PPP1R2 – Uncharacterized protein in Sus scrofa

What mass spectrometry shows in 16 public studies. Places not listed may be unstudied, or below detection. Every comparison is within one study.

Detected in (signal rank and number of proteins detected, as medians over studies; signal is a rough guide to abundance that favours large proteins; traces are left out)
  skeletal muscle — #71 of 780 (1 study)
  fermented sausage (Sus scrofa with Lactococcus lactis) — #360 of 1900 (1 study)
  heart left ventricle — #640 of 3500 (1 study)
  skeletal muscle — #950 of 3000 (1 study)
  endometrium — #1600 of 5100 (1 study)
  lung — #1600 of 4600 (1 study)
  sperm — #1000 of 1800 (1 study)
  caudate nucleus — #2200 of 5100 (1 study)
  anterior pituitary cells — #2700 of 6400 (1 study)
  cerebral cortex — #2300 of 4600 (1 study)
  lung lower lobe — #2100 of 3200 (1 study)
  pancreas — #3000 of 6500 (2 studies, 2500 to 3500)
  pancreatic ductal organoids — #3700 of 8300 (1 study)
  liver — #3200 of 5600 (1 study)
  lung — #4300 of 6100 (1 study)

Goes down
  exudate from pork longissimus lumborum muscle, peptides below 10 kDa | storage at -2 C for 25 days vs fresh | quantified only in fresh (n=3)
  exudate from pork longissimus lumborum muscle, peptides below 10 kDa | storage at 4 C for 15 days vs fresh | quantified only in fresh (n=3)
  skeletal muscle (tibialis cranialis) of 3.5-month-old pigs | Duchenne muscular dystrophy model (DMD exon 52 deletion) vs wild type | 2.4x (n=3)